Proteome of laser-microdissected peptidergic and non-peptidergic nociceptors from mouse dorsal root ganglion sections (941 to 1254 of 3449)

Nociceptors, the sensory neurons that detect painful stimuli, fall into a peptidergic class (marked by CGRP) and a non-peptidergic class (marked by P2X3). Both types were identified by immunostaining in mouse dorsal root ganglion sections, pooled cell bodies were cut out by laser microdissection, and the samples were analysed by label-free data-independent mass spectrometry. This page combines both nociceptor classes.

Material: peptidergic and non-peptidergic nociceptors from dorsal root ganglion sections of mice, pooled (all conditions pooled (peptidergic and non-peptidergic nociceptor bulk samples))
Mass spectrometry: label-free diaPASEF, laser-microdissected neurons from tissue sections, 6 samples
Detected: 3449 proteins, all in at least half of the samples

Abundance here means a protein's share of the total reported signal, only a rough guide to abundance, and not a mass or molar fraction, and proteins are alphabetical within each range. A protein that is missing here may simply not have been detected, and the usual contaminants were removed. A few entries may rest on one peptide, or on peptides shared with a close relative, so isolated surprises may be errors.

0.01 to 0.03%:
gene	protein_id	name
Aars1	Q8BGQ7	Alanine--tRNA ligase, cytoplasmic
Abat	P61922	4-aminobutyrate aminotransferase, mitochondrial
Abcd3	P55096	ATP-binding cassette sub-family D member 3
Abcf1	Q6P542	ATP-binding cassette sub-family F member 1
Abhd16a	Q9Z1Q2	Phosphatidylserine lipase ABHD16A
Acaa1a	Q921H8	3-ketoacyl-CoA thiolase A, peroxisomal
Acaca	Q5SWU9	Acetyl-CoA carboxylase 1
Acp1	Q9D358	Low molecular weight phosphotyrosine protein phosphatase
Add3	Q9QYB5	Gamma-adducin
Afg3l2	Q8JZQ2	Mitochondrial inner membrane m-AAA protease component AFG3L2
Agk	Q9ESW4	Acylglycerol kinase, mitochondrial
Ahsa1	Q8BK64	Activator of 90 kDa heat shock protein ATPase homolog 1
Aifm1	Q9Z0X1	Apoptosis-inducing factor 1, mitochondrial
Aip	O08915	AH receptor-interacting protein
Ak1	Q9R0Y5	Adenylate kinase isoenzyme 1
Aldh3a2	P47740	Aldehyde dehydrogenase family 3 member A2
Aldh4a1	Q8CHT0	Delta-1-pyrroline-5-carboxylate dehydrogenase, mitochondrial
Aldh6a1	Q9EQ20	Methylmalonate-semialdehyde/malonate-semialdehyde dehydrogenase [acylating], mitochondrial
Alg2	Q9DBE8	Alpha-1,3/1,6-mannosyltransferase ALG2
Alyref	O08583	THO complex subunit 4
Ankrd17	Q99NH0	Ankyrin repeat domain-containing protein 17
Ankrd46	Q8BTZ5	Ankyrin repeat domain-containing protein 46
Anp32b	Q9EST5	Acidic leucine-rich nuclear phosphoprotein 32 family member B
Ap3s1	Q9DCR2	AP-3 complex subunit sigma-1
Ap3s2	Q8BSZ2	AP-3 complex subunit sigma-2
Apba1	B2RUJ5	Amyloid-beta A4 precursor protein-binding family A member 1
Arl1	P61211	ADP-ribosylation factor-like protein 1
Arpc2	Q9CVB6	Actin-related protein 2/3 complex subunit 2
Arpp19	P56212	cAMP-regulated phosphoprotein 19
Asap1	Q9QWY8	Arf-GAP with SH3 domain, ANK repeat and PH domain-containing protein 1
Atp1b3	P97370	Sodium/potassium-transporting ATPase subunit beta-3
Atp6v0a1	Q9Z1G4	V-type proton ATPase 116 kDa subunit a 1
Atp6v1f	Q9D1K2	V-type proton ATPase subunit F
Atxn2	O70305	Ataxin-2
B2m	P01887	Beta-2-microglobulin
Bcam	Q9R069	Basal cell adhesion molecule
Bcas1	Q80YN3	Breast carcinoma-amplified sequence 1 homolog
Bcat2	O35855	Branched-chain-amino-acid aminotransferase, mitochondrial
Bcl2l13	P59017	Bcl-2-like protein 13
Bclaf1	Q8K019	Bcl-2-associated transcription factor 1
Bsg	P18572	Basigin
Cadm1	Q8R5M8	Cell adhesion molecule 1
Calcb	Q99MP3	Calcitonin gene-related peptide 2
Camk2a	P11798	Calcium/calmodulin-dependent protein kinase type II subunit alpha
Cap1	P40124	Adenylyl cyclase-associated protein 1
Capns1	O88456	Calpain small subunit 1
Cavin1	O54724	Caveolae-associated protein 1
Ccar2	Q8VDP4	Cell cycle and apoptosis regulator protein 2
Cdc37	Q61081	Hsp90 co-chaperone Cdc37
Cds2	Q99L43	Phosphatidate cytidylyltransferase 2
Celf6	Q7TN33	CUGBP Elav-like family member 6
Chd9	Q8BYH8	Chromodomain-helicase-DNA-binding protein 9
Chid1	Q922Q9	Chitinase domain-containing protein 1
Chmp2a	Q9DB34	Charged multivesicular body protein 2a
Chmp3	Q9CQ10	Charged multivesicular body protein 3
Clasp1	Q80TV8	CLIP-associating protein 1
Clasp2	Q8BRT1	CLIP-associating protein 2
Clint1	Q99KN9	Clathrin interactor 1
Clip2	Q9Z0H8	CAP-Gly domain-containing linker protein 2
Clta	O08585	Clathrin light chain A
Cmas	Q99KK2	N-acylneuraminate cytidylyltransferase
Cmpk1	Q9DBP5	UMP-CMP kinase
Cog1	Q9Z160	Conserved oligomeric Golgi complex subunit 1
Cog7	Q3UM29	Conserved oligomeric Golgi complex subunit 7
Cog8	Q9JJA2	Conserved oligomeric Golgi complex subunit 8
Col12a1	Q60847	Collagen alpha-1(XII) chain
Col14a1	Q80X19	Collagen alpha-1(XIV) chain
Col18a1	P39061	Collagen alpha-1(XVIII) chain
Commd10	Q8JZY2	COMM domain-containing protein 10
Copb1	Q9JIF7	Coatomer subunit beta
Cops3	O88543	COP9 signalosome complex subunit 3
Coro1b	Q9WUM3	Coronin-1B
Cpa3	P15089	Mast cell carboxypeptidase A
Cpe	Q00493	Carboxypeptidase E
Cpsf7	Q8BTV2	Cleavage and polyadenylation specificity factor subunit 7
Cpt2	P52825	Carnitine O-palmitoyltransferase 2, mitochondrial
Csnk2a1	Q60737	Casein kinase II subunit alpha
Cstf2	Q8BIQ5	Cleavage stimulation factor subunit 2
Ctbp1	O88712	C-terminal-binding protein 1
Ctsb	P10605	Cathepsin B
Ctsl	P06797	Procathepsin L
Cttn	Q60598	Src substrate cortactin
Cul1	Q9WTX6	Cullin-1
Cyfip1	Q7TMB8	Cytoplasmic FMR1-interacting protein 1
Dctn1	O08788	Dynactin subunit 1
Ddt	O35215	D-dopachrome decarboxylase
Ddx6	P54823	Probable ATP-dependent RNA helicase DDX6
Dgkh	D3YXJ0	Diacylglycerol kinase eta
Dhrs4	Q99LB2	Dehydrogenase/reductase SDR family member 4
Dhx30	Q99PU8	ATP-dependent RNA helicase DHX30
Dnajb2	Q9QYI5	DnaJ homolog subfamily B member 2
Dnpep	Q9Z2W0	Aspartyl aminopeptidase
Echs1	Q8BH95	Enoyl-CoA hydratase, mitochondrial
Edf1	Q9JMG1	Endothelial differentiation-related factor 1
Eif3h	Q91WK2	Eukaryotic translation initiation factor 3 subunit H
Eif3j1/Eif3j2	Q3UGC7	Eukaryotic translation initiation factor 3 subunit J-A
Eif4g2	Q62448	Eukaryotic translation initiation factor 4 gamma 2
Emc1	Q8C7X2	ER membrane protein complex subunit 1
Emc2	Q9CRD2	ER membrane protein complex subunit 2
Eml2	Q7TNG5	Echinoderm microtubule-associated protein-like 2
Epm2aip1	Q8VEH5	EPM2A-interacting protein 1
Eps15l1	Q60902	Epidermal growth factor receptor substrate 15-like 1
Erlin2	Q8BFZ9	Erlin-2
Ermp1	Q3UVK0	Endoplasmic reticulum metallopeptidase 1
Etfdh	Q921G7	Electron transfer flavoprotein-ubiquinone oxidoreductase, mitochondrial
Evi5l	H3BKQ3	Ecotropic viral integration site 5 like
Fabp3	P11404	Fatty acid-binding protein, heart
Faf2	Q3TDN2	FAS-associated factor 2
Fam107b	Q3TGF2	Protein FAM107B
FAM120A	Q6A0A9	Constitutive coactivator of PPAR-gamma-like protein 1
Fam168a	Q8BGZ2	Protein FAM168A
Fkbp5	Q64378	Peptidyl-prolyl cis-trans isomerase FKBP5
Flna	Q8BTM8	Filamin-A
Fstl1	Q62356	Follistatin-related protein 1
Gabbr1	Q9WV18	Gamma-aminobutyric acid type B receptor subunit 1
Gatd1	Q8BFQ8	Glutamine amidotransferase-like class 1 domain-containing protein 1
Gdpd1	Q9CRY7	Lysophospholipase D GDPD1
Gmps	Q3THK7	GMP synthase [glutamine-hydrolyzing]
Grsf1	Q8C5Q4	G-rich sequence factor 1
Gsk3b	Q9WV60	Glycogen synthase kinase-3 beta
Gsr	P47791	Glutathione reductase, mitochondrial
Gstp1	P19157	Glutathione S-transferase P 1
Hdgfl2	Q3UMU9	Hepatoma-derived growth factor-related protein 2
Hmga1	P17095	High mobility group protein HMG-I/HMG-Y
Hnrnpdl	Q9Z130	Heterogeneous nuclear ribonucleoprotein D-like
Hnrnph3	D3Z3N4	Heterogeneous nuclear ribonucleoprotein H3
Hp1bp3	Q3TEA8	Heterochromatin protein 1-binding protein 3
Hpcal1	P62748	Hippocalcin-like protein 1
Hsd17b12	O70503	Very-long-chain 3-oxoacyl-CoA reductase
Hspa1b/Hspa1a	P17879	Heat shock 70 kDa protein 1B
Hspa1l	P16627	Heat shock 70 kDa protein 1-like
Hspa2	P17156	Heat shock-related 70 kDa protein 2
Hspa4	Q61316	Heat shock 70 kDa protein 4
Huwe1	Q7TMY8	E3 ubiquitin-protein ligase HUWE1
Idh2	P54071	Isocitrate dehydrogenase [NADP], mitochondrial
Idh3g	P70404	Isocitrate dehydrogenase [NAD] subunit gamma 1, mitochondrial
Impa1	O55023	Inositol monophosphatase 1
Ina	P46660	Alpha-internexin
Irgq	Q8VIM9	Immunity-related GTPase family Q protein
Ivd	Q9JHI5	Isovaleryl-CoA dehydrogenase, mitochondrial
Kif2a	P28740	Kinesin-like protein KIF2A
Kif5c	P28738	Kinesin heavy chain isoform 5C
Lama4	P97927	Laminin subunit alpha-4
Lancl1	O89112	Glutathione S-transferase LANCL1
Larp1	Q6ZQ58	La-related protein 1
Larp4	Q8BWW4	La-related protein 4
Larp4b	Q6A0A2	La-related protein 4B
Lclat1	Q3UN02	Lysocardiolipin acyltransferase 1
Lcp1	Q61233	Plastin-2
Ldlr	P35951	Low-density lipoprotein receptor
Lgals9	O08573	Galectin-9
Lnpep	Q8C129	Leucyl-cystinyl aminopeptidase
Lrpprc	Q6PB66	Leucine-rich PPR motif-containing protein, mitochondrial
Lyz1	P17897	Lysozyme C-1
Macroh2a2	Q8CCK0	Core histone macro-H2A.2
Mal2	Q8BI08	Protein MAL2
Manf	Q9CXI5	Mesencephalic astrocyte-derived neurotrophic factor
Map2k1	P31938	Dual specificity mitogen-activated protein kinase kinase 1
Map4	P27546	Microtubule-associated protein 4
Map6	Q7TSJ2	Microtubule-associated protein 6
Map7d2	A2AG50	MAP7 domain-containing protein 2
Mapre1	Q61166	Microtubule-associated protein RP/EB family member 1
Marcks	P26645	Myristoylated alanine-rich C-kinase substrate
Mcu	Q3UMR5	Calcium uniporter protein, mitochondrial
Mink1	Q9JM52	Misshapen-like kinase 1
Mtarc2	Q922Q1	Mitochondrial amidoxime reducing component 2
Mthfd1l	Q3V3R1	Monofunctional C1-tetrahydrofolate synthase, mitochondrial
Myh14	Q6URW6	Myosin-14
Myo18a	Q9JMH9	Unconventional myosin-XVIIIa
Myo5a	Q99104	Unconventional myosin-Va
Naa15	Q80UM3	N-alpha-acetyltransferase 15, NatA auxiliary subunit
Napg	Q9CWZ7	Gamma-soluble NSF attachment protein
Naxe	Q8K4Z3	NAD(P)H-hydrate epimerase
Nckap1	P28660	Nck-associated protein 1
Ncoa5	Q91W39	Nuclear receptor coactivator 5
Ndrg2	Q9QYG0	Protein NDRG2
Ndufa5	Q9CPP6	NADH dehydrogenase [ubiquinone] 1 alpha subcomplex subunit 5
Ndufa7	Q9Z1P6	NADH dehydrogenase [ubiquinone] 1 alpha subcomplex subunit 7
Ndufa8	Q9DCJ5	NADH dehydrogenase [ubiquinone] 1 alpha subcomplex subunit 8
Ndufb2	Q9CPU2	NADH dehydrogenase [ubiquinone] 1 beta subcomplex subunit 2, mitochondrial
Ndufb4	Q9CQC7	NADH dehydrogenase [ubiquinone] 1 beta subcomplex subunit 4
Ndufb5	Q9CQH3	NADH dehydrogenase [ubiquinone] 1 beta subcomplex subunit 5, mitochondrial
Nedd4l	Q8CFI0	E3 ubiquitin-protein ligase NEDD4-like
Nfs1	Q9Z1J3	Cysteine desulfurase
Nipsnap2	O55126	Protein NipSnap homolog 2
Nop58	Q6DFW4	Nucleolar protein 58
Npepps	Q11011	Puromycin-sensitive aminopeptidase
Nt5dc3	Q3UHB1	5'-nucleotidase domain-containing protein 3
Nucks1	Q80XU3	Nuclear ubiquitous casein and cyclin-dependent kinase substrate 1
Numa1	E9Q7G0	Nuclear mitotic apparatus protein 1
Nup93	Q8BJ71	Nuclear pore complex protein Nup93
Ogt	Q8CGY8	UDP-N-acetylglucosamine--peptide N-acetylglucosaminyltransferase 110 kDa subunit
Ola1	Q9CZ30	Obg-like ATPase 1
Os9	Q8K2C7	Protein OS-9
Oxsr1	Q6P9R2	Serine/threonine-protein kinase OSR1
Pabpc4	Q6PHQ9	Polyadenylate-binding protein
Pafah1b1	P63005	Platelet-activating factor acetylhydrolase IB subunit beta
Pafah1b2	Q61206	Platelet-activating factor acetylhydrolase IB subunit alpha2
Pcmt1	P23506	Protein-L-isoaspartate(D-aspartate) O-methyltransferase
Pcp4	P63054	Calmodulin regulator protein PCP4
Pcp4l1	Q6W8Q3	Purkinje cell protein 4-like protein 1
Pdcd10	Q8VE70	Programmed cell death protein 10
Pef1	Q8BFY6	Peflin
Pfdn1	Q9CWM4	Prefoldin subunit 1
Pfdn4	Q3UWL8	Prefoldin subunit 4
Pgd	Q9DCD0	6-phosphogluconate dehydrogenase, decarboxylating
Pgrmc2	Q80UU9	Membrane-associated progesterone receptor component 2
Pgs1	Q8BHF7	CDP-diacylglycerol--glycerol-3-phosphate 3-phosphatidyltransferase, mitochondrial
Phka2	Q8BWJ3	Phosphorylase b kinase regulatory subunit alpha, liver isoform
Pigs	Q6PD26	GPI-anchor transamidase component PIGS
Pik3c2g	O70167	Phosphatidylinositol 3-kinase C2 domain-containing subunit gamma
Pitpnm2	Q6ZPQ6	Membrane-associated phosphatidylinositol transfer protein 2
Pnn	O35691	Pinin
Prkacb	P68181	cAMP-dependent protein kinase catalytic subunit beta
Prkra	Q9WTX2	Interferon-inducible double-stranded RNA-dependent protein kinase activator A
Prmt1	Q9JIF0	Protein arginine N-methyltransferase 1
Prpf8	Q99PV0	Pre-mRNA-processing-splicing factor 8
Prrc2c	Q3TLH4	Protein PRRC2C
Prss56	F2YMG0	Serine protease 56
Psmb1	O09061	Proteasome subunit beta type-1
Psmb5	O55234	Proteasome subunit beta type-5
Psmc4	P54775	26S proteasome regulatory subunit 6B
Psmc5	P62196	26S proteasome regulatory subunit 8
Psmc6	P62334	26S proteasome regulatory subunit 10B
Psmd1	Q3TXS7	26S proteasome non-ATPase regulatory subunit 1
Psmd2	Q8VDM4	26S proteasome non-ATPase regulatory subunit 2
Pspc1	Q8R326	Paraspeckle component 1
Ptrh2	Q8R2Y8	Peptidyl-tRNA hydrolase 2, mitochondrial
Qdpr	Q8BVI4	Dihydropteridine reductase
Qki	Q9QYS9	KH domain-containing RNA-binding protein QKI
Rab18	P35293	Ras-related protein Rab-18
Rab4b	Q91ZR1	Ras-related protein Rab-4B
Rab5a	Q9CQD1	Ras-related protein Rab-5A
Rabgap1	A2AWA9	Rab GTPase-activating protein 1
Raly	Q64012	RNA-binding protein Raly
Rexo2	Q9D8S4	Oligoribonuclease, mitochondrial
Rnf14	Q9JI90	E3 ubiquitin-protein ligase RNF14
Rnps1	Q99M28	RNA-binding protein with serine-rich domain 1
Rpl38	Q9JJI8	Large ribosomal subunit protein eL38
Rplp1	P47955	Large ribosomal subunit protein P1
Rps27	Q6ZWU9	Small ribosomal subunit protein eS27
Rps29	P62274	Small ribosomal subunit protein uS14
Rsu1	Q01730	Ras suppressor protein 1
Rtn1	Q8K0T0	Reticulon-1
S100a4	P07091	Protein S100-A4
Safb	D3YXK2	Scaffold attachment factor B1
Samm50	Q8BGH2	Sorting and assembly machinery component 50 homolog
Scamp1	Q8K021	Secretory carrier-associated membrane protein 1
Scn10a	Q6QIY3	Sodium channel protein type 10 subunit alpha
Scrn1	Q9CZC8	Secernin-1
Sdf2	Q9DCT5	Stromal cell-derived factor 2
Sdhb	Q9CQA3	Succinate dehydrogenase [ubiquinone] iron-sulfur subunit, mitochondrial
Septin8	Q8CHH9	Septin-8
Serpina3k	P07759	Serine protease inhibitor A3K
Set	Q9EQU5	Protein SET
Setd3	Q91WC0	Actin-histidine N-methyltransferase
Sf3a3	Q9D554	Splicing factor 3A subunit 3
Sf3b3	Q921M3	Splicing factor 3B subunit 3
Sgcd	P82347	Delta-sarcoglycan
Sh3bgrl2	Q8BG73	SH3 domain-binding glutamic acid-rich-like protein 2
Slc12a2	P55012	Solute carrier family 12 member 2
Slc25a27	Q9D6D0	Mitochondrial uncoupling protein 4
Slc27a1	Q60714	Long-chain fatty acid transport protein 1
Slc27a4	Q91VE0	Long-chain fatty acid transport protein 4
Smap1	Q91VZ6	Stromal membrane-associated protein 1
Snap91	Q61548	Clathrin coat assembly protein AP180
Snrpc	Q62241	U1 small nuclear ribonucleoprotein C
Snrpd3	P62320	Small nuclear ribonucleoprotein Sm D3
Sntb1	Q99L88	Beta-1-syntrophin
Snx27	Q3UHD6	Sorting nexin-27
Snx3	O70492	Sorting nexin-3
Sord	Q64442	Sorbitol dehydrogenase
Spcs2	Q9CYN2	Signal peptidase complex subunit 2
Spr	Q64105	Sepiapterin reductase
Srsf10	Q9R0U0	Serine/arginine-rich splicing factor 10
Ssr4	Q62186	Translocon-associated protein subunit delta
Stbd1	Q8C7E7	Starch-binding domain-containing protein 1
Strap	Q9Z1Z2	Serine-threonine kinase receptor-associated protein
Stub1	Q9WUD1	E3 ubiquitin-protein ligase CHIP
Stx7	O70439	Syntaxin-7
Sumo3	Q9Z172	Small ubiquitin-related modifier 3
Syngr3	Q8R191	Synaptogyrin-3
Synj1	Q8CHC4	Synaptojanin-1
Tars1	Q9D0R2	Threonine--tRNA ligase 1, cytoplasmic
Tax1bp3	Q9DBG9	Tax1-binding protein 3
Thrap3	Q569Z6	Thyroid hormone receptor-associated protein 3
Timm9	Q9WV98	Mitochondrial import inner membrane translocase subunit Tim9
Tln2	Q71LX4	Talin-2
Tnpo1	Q8BFY9	Transportin-1
Tom1	O88746	Target of Myb1 membrane trafficking protein
Tpt1	P63028	Translationally-controlled tumor protein
Trappc3	O55013	Trafficking protein particle complex subunit 3
Trio	Q0KL02	Triple functional domain protein
Tubb6	Q922F4	Tubulin beta-6 chain
U2af2	P26369	Splicing factor U2AF 65 kDa subunit
Ubap2l	Q80X50	Ubiquitin-associated protein 2-like
Ube2o	Q6ZPJ3	(E3-independent) E2 ubiquitin-conjugating enzyme UBE2O
Ubl4a	P21126	Ubiquitin-like protein 4A
Ubqln1	Q8R317	Ubiquilin-1
Ubxn1	Q922Y1	UBX domain-containing protein 1
Uggt1	Q6P5E4	UDP-glucose:glycoprotein glucosyltransferase 1
Ugp2	Q91ZJ5	UTP--glucose-1-phosphate uridylyltransferase
Uqcrb	Q9D855	Cytochrome b-c1 complex subunit 7
Uqcrq	Q9CQ69	Cytochrome b-c1 complex subunit 8
Usp9x	P70398	Ubiquitin carboxyl-terminal hydrolase 9X
Vmn1r214	Q8R279	Vomeronasal type-1 receptor
Vps16	Q920Q4	Vacuolar protein sorting-associated protein 16 homolog
Vps26a	P40336	Vacuolar protein sorting-associated protein 26A
Wars1	P32921	Tryptophan--tRNA ligase, cytoplasmic
Yipf4	Q8C407	Protein YIPF4
Ykt6	Q9CQW1	Synaptobrevin homolog YKT6
Ythdf2	Q91YT7	YTH domain-containing family protein 2
Ythdf3	Q8BYK6	YTH domain-containing family protein 3
Zdhhc17	Q80TN5	Palmitoyltransferase ZDHHC17